Title: LOC106612633 (Transgelin) in Salmo salar [A0A1S3SYN1]

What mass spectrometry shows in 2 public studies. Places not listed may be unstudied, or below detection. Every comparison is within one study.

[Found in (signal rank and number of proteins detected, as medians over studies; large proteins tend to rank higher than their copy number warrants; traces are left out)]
* blood serum  no. 280 of 440 (1 study)
* medulla oblongata  no. 3700 of 9100 (1 study)
* telencephalon  no. 3900 of 9700 (1 study)
* optic tectum  no. 5200 of 9400 (1 study)
* cerebellum  no. 6200 of 9300 (1 study)
* pituitary gland  no. 6300 of 9400 (1 study)